## Metal-response element-binding transcription factor 2 (Mtf2), Mus musculus

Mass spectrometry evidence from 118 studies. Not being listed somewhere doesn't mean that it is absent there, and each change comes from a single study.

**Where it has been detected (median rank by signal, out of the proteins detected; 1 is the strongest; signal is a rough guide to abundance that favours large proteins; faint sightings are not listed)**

* Hoxb8 progenitor cells  #320 of 4800 (1 study)
* lung neutrophils  #620 of 3800 (1 study)
* Hoxb8-derived neutrophils  #730 of 3900 (1 study)
* hematopoietic progenitor cells  #1200 of 6600 (1 study)
* cortical GFP-negative cells  #1100 of 4700 (1 study)
* CGR8 cells  #1300 of 6000 (1 study)
* blood progenitor cells  #1700 of 8300 (1 study)
* spinal cord macrophages  #1800 of 8400 (1 study)
* gastruloids  #1500 of 5000 (1 study)
* embryonic stem cells  #1700 of 5000 (19 studies, middle half 1300 to 2100)
* pluripotent stem cells  #2200 of 7000 (1 study)
* blastocyst  #1900 of 5100 (2 studies, 1800 to 2100)
* embryo  #2200 of 5400 (2 studies, 860 to 3500)
* T cells  #2500 of 6800 (2 studies, 1500 to 3400)
* cytotoxic T cells  #2500 of 6800 (2 studies, 2300 to 2700)
* IMG microglial cells  #2900 of 7800 (2 studies, 880 to 4800)
* spermatogonia  #2500 of 5900 (2 studies, 2000 to 3100)
* embryo head  #2900 of 7400 (1 study)
* lymph node T cells  #2900 of 7000 (1 study)
* bone marrow pro/pre-B cells  #2300 of 4200 (1 study)
* B cells  #3000 of 7200 (2 studies, 1900 to 4200)
* spermatocytes  #3100 of 7000 (1 study)
* induced regulatory T cells  #2300 of 3800 (1 study)
* Th2 cells  #3200 of 7200 (2 studies, 2900 to 3500)
* E0771 cells  #3000 of 6000 (1 study)
* thymus  #3400 of 7900 (2 studies, 2700 to 4200)
* NIH-3T3 cells  #3200 of 6800 (2 studies)
* microglia  #3300 of 7200 (2 studies, 1800 to 4900)
* BMA3.1A7 cells  #3000 of 5500 (1 study)
* bone marrow inflammatory monocytes  #3300 of 6700 (1 study)
* preMegE bone marrow progenitors  #2700 of 4200 (1 study)
* somites  #3600 of 7500 (1 study)
* anterior presomitic mesoderm  #3700 of 7500 (1 study)
* immortalized bone marrow-derived macrophages  #3200 of 5700 (2 studies, 3000 to 3400)
* CD8+ T cells  #3500 of 6900 (8 studies, middle half 2700 to 4400)
* lung adenocarcinoma cells  #3200 of 5500 (1 study)
* spleen  #3400 of 6200 (2 studies, 1000 to 5800)
* cardiac outflow tract  #3400 of 6200 (1 study)
* lineage-negative bone marrow cells  #2800 of 4000 (1 study)
* colon epithelium (Mus musculus with Citrobacter rodentium)  #3500 of 6300 (1 study)
* CD4+ T cells  #3800 of 7400 (3 studies, 3300 to 3800)
* embryonic fibroblasts  #3600 of 6500 (3 studies, 3000 to 4000)
* posterior presomitic mesoderm  #3900 of 7400 (1 study)
* preCFU-E bone marrow progenitors  #3100 of 4400 (1 study)
* J774A.1 cells  #3600 of 5900 (1 study)
* activated CD4+ T cells  #3300 of 4800 (1 study)
* Neuro-2a cells  #4000 of 7200 (2 studies)
* MutuDC cells  #3800 of 6400 (1 study)
* MEF cells  #3400 of 5100 (1 study)
* retinal progenitor cells  #3300 of 4700 (1 study)
* activated B cells  #4200 of 7800 (2 studies, 3800 to 4700)
* Th17 cells  #3900 of 6000 (1 study)
* blood myeloid cells  #3900 of 6000 (1 study)
* RAW264.7 cells  #4000 of 6200 (1 study)
* head  #3900 of 5800 (1 study)
* colon epithelial cells  #4400 of 7300 (2 studies, 4100 to 4700)
* ovary  #4600 of 7900 (1 study)
* ML-1 cells  #4400 of 7000 (1 study)
* bone marrow-derived macrophages  #4800 of 7800 (1 study)
* liver  #5500 of 9600 (2 studies, 4900 to 6100)
* hepatoma cells  #5400 of 8600 (1 study)
* B16-F10 cells  #5000 of 7400 (1 study)
* brain  #6000 of 9400 (1 study)
* MIN6 cells  #5700 of 8300 (1 study)
* testis  #5900 of 8600 (1 study)
* kidney  #7300 of 11000 (1 study)

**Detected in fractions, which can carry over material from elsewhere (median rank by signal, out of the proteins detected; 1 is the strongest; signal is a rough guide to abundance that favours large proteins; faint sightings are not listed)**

* pluripotent stem cells, chromatin  #590 of 5600 (1 study)
* embryonic stem cells, nucleus  #580 of 4900 (2 studies, 450 to 720)
* embryonic stem cells, mitotic chromosomes  #480 of 3100 (1 study)
* embryonic stem cells, chromatin  #620 of 3900 (4 studies, 360 to 890)
* embryonic stem cells, nuclear extract  #740 of 3200 (2 studies, 710 to 770)
* C2C12 cells, nucleus  #1300 of 5800 (1 study)
* early differentiated embryonic stem cells, chromatin  #1200 of 4200 (1 study)

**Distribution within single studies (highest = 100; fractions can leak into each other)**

* blastocyst 100, morula 31, 8-cell embryo 19, 4-cell embryo 10
* fractions of neural stem cells: nucleus 100, whole 25, cytosol 8

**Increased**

* B cells purified from lymph nodes of adult C57BL/6 mice; anti-CD40 + IL-4 (40 h) vs naive: 2.4-fold (n=3)
* B cells purified from lymph nodes of adult C57BL/6 mice; anti-IgM + anti-CD40 + IL-4 (40 h) vs naive: 2.3-fold (n=3)
* B cells purified from lymph nodes of adult C57BL/6 mice; anti-IgM + IL-4 (40 h) vs naive: 2.8-fold (n=3)
* blastocysts from C57BL/6J female x PWK/PhJ male mice, cultured in vitro from 8-cell embryos vs full-grown oocytes of C57BL/6J female mice; blastocyst vs full-grown oocyte: quantified only in Blastocyst (n=2)
* mouse embryonic fibroblasts and early iPSC colonies during reprogramming with Yamanaka factors; CYLD-deficient vs wild-type, day 4 of reprogramming: 1.5-fold (n=3)
* cultured early preimplantation embryos of mice; MG132 (9 h) vs untreated (9 h): 3.4-fold (n=2)
* chromatin purified by SPACE from 46C mouse embryonic stem cells; 2i + LIF medium vs serum + LIF medium: 2.6-fold (n=2)
* 46C mouse embryonic stem cells; 2i + LIF medium vs serum + LIF medium: 1.5-fold (n=2)
* mouse embryonic fibroblast (MEF) cells; osmotic stress (sucrose 450 mosm/L, 24 h) vs control medium, both mock transfected: 2.3-fold (n=5)
* mouse embryonic fibroblast (MEF) cells; osmotic stress (sucrose 450 mosm/L, 24 h) vs control medium, both Bpgm knockdown: 1.9-fold (n=5)
* neural stem cells differentiated in culture from mouse E14 embryonic stem cells; Mettl9 knockout vs wild type: 1.6-fold (n=3)

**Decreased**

* mouse embryonic stem cells (E14TG2a) differentiated towards epiblast-like cells; 48 h of epiblast-like cell induction vs untreated: 1.6-fold (n=4)
* mouse embryonic stem cells (E14TG2a) differentiated towards epiblast-like cells; 72 h of epiblast-like cell induction vs untreated: 2.8-fold (n=4)
* mouse embryonic stem cells; Mtf2 knockout vs wild type: quantified only in wild type (n=2)
* mouse E14Tg2a embryonic stem cells; serum/LIF steady state vs 2iL ground state: 2-fold (n=3)
* mouse E14Tg2a embryonic stem cells; epiblast-like stem cells (72 h) vs 2iL ground state: 2-fold (n=3)
* mouse E14Tg2a embryonic stem cells; 2iL to serum/LIF for 3 days vs 2iL: 1.5-fold (n=3)
* mouse E14Tg2a embryonic stem cells; 2iL to serum/LIF for 7 days vs 2iL: 1.8-fold (n=3)
* epiblast-like cells differentiated for 48 h from mouse J1 embryonic stem cells vs naive mouse J1 embryonic stem cells cultured in 2i/LIF; epiblast-like cells (48 h differentiation) vs naive embryonic stem cells, both wild type: 1.9-fold (n=3)
* mouse EPP2 pancreatic cancer cells with doxycycline-induced Cas9; Ctu1 knockout vs control, both with 50 nM rapamycin: 1.7-fold (n=5)
* mouse embryonic stem cell-derived gastruloids; 48 h vs 0 h: 2.7-fold (n=3)
* mouse embryonic stem cell-derived gastruloids; 72 h vs 0 h: 3.4-fold (n=3)
* mouse embryonic stem cell-derived gastruloids; 96 h vs 0 h: 3.5-fold (n=3)
* mouse embryonic stem cell-derived gastruloids; 120 h vs 0 h: 1.6-fold (n=3)
* neutrophils differentiated from mouse Hoxb8 cells for 4 days vs mouse Hoxb8 cell-derived progenitors, before differentiation; day 4 neutrophils vs day 0 progenitors, control cells: 2.1-fold (n=3)
* mini-gut organoids grown from mouse Lgr5+ intestinal stem cells in Matrigel; differentiated enterocyte-like state (Wnt inhibition with IWP-2) vs crypt-like state (Wnt stimulation with CHIR99021): 2.1-fold (n=3)
* mini-gut organoids grown in Matrigel from mouse Lgr5+ intestinal stem cells; differentiated (Wnt inhibition, IWP-2) vs crypt-like (Wnt stimulation, CHIR99021): 2-fold (n=3)
* cultured primary mouse mast cells; IL-4 and IL-33 vs untreated: 1.6-fold (n=4)
* cultured primary mouse mast cells; IgE, IL-4 and IL-33 vs untreated: 1.8-fold (n=4)

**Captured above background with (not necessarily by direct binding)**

* streptavidin pull-downs of biotin-tetrazine clicked proteins from mouse DC2.4 dendritic cells; 10 µM sterculic acid vs vehicle, no LPS: 3.7-fold (n=3)
* streptavidin pull-downs of biotin-tetrazine clicked proteins from mouse DC2.4 dendritic cells; 10 µM sterculic acid vs vehicle, both after 100 ng/mL LPS for 24 h: 4.1-fold (n=3)
* streptavidin pull-downs of nuclear lysates from mouse embryonic stem cells expressing BASU-tagged constructs; CBX1 reader-BASU pull-down vs nuclear BASU alone: 2.9-fold (n=4)
* streptavidin pull-downs of nuclear lysates from mouse embryonic stem cells expressing BASU-tagged constructs; CBX7 reader-BASU pull-down vs nuclear BASU alone: 14-fold (n=4)
* streptavidin pull-downs of nuclear lysates from mouse embryonic stem cells expressing BASU-tagged constructs; CBX7-TAF3 dual reader-BASU pull-down vs nuclear BASU alone: 10-fold (n=4)
* streptavidin pull-downs of nuclear lysates from mouse embryonic stem cells expressing BASU-tagged constructs; TAF3 reader-BASU pull-down vs nuclear BASU alone: 6.6-fold (n=4)
* mitotic lysate pellet of metaphase-arrested mouse E14Tg2a embryonic stem cells; flow-sorted mitotic chromosomes vs mitotic lysate pellet: 5.6-fold (n=3)
* streptavidin pull-downs after antibody-targeted ProtA-Turbo biotinylation in mouse embryonic stem cells; H3K9me3-targeted ProtA-Turbo vs IgG-targeted control, in Suv39h wild-type cells: 2.3-fold (n=2)
* anti-TET1 ChIP-MS pull-downs from mouse embryonic stem cells grown in serum plus LIF; TET1 pull-down from wild-type cells vs Tet1 knockout cells: quantified only in wild type (n=3)
* anti-FLAG pull-downs from nuclear extracts of mouse embryonic stem cells; Flag-SUZ12-L pull-down vs untagged Suz12 knockout: quantified only in SUZ12-L rescue (n=3)
* anti-FLAG pull-downs from nuclear extracts of mouse embryonic stem cells; Flag-SUZ12-S pull-down vs untagged Suz12 knockout: quantified only in SUZ12-S rescue (n=3)
* immunoprecipitations from nuclear extracts of mouse E14 embryonic stem cells; anti-SUZ12 IP vs IgG control IP: 1900-fold (n=3)
* anti-KLF5 and control IgG immunoprecipitations from mouse E14 embryonic stem cells; KLF5 antibody pull-down vs IgG control: quantified only in ESC KLF5 (n=3)
* anti-FLAG pull-downs from testis nuclear extracts of adult mice; Flag-EZH1 pull-down vs untagged control: quantified only in EZH1-Flag (n=3)
* anti-FLAG pull-downs from testis nuclear extracts of adult mice; Flag-EZH2 pull-down vs untagged control: quantified only in EZH2-Flag (n=2)
* anti-EED pull-downs from mouse trophoblast stem cells; EED pull-down from wild-type vs Eed knockout cells: quantified only in wild type (n=3)

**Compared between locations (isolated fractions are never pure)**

* FACS-sorted cells from mouse embryonic stem cell-derived gastruloids; BFP-positive vs reporter-negative cells: 2.5-fold higher (n=3)
* mouse neural stem cells; nucleus vs whole cell input: 4-fold higher (n=4)
* mouse neural stem cells; nucleus vs cytosol: 13-fold higher (n=4)

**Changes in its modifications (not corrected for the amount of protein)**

* S401 phosphorylation (Q02395): mouse Ba/F3 pro-B cells expressing JAK2; EPO vs untreated, wild-type JAK2: 3.4-fold higher (n=4)
* S513 phosphorylation (Q02395): mouse embryonic stem cells (E14TG2a) differentiated towards epiblast-like cells; 24 h of epiblast-like cell induction vs untreated: 11-fold lower (n=4)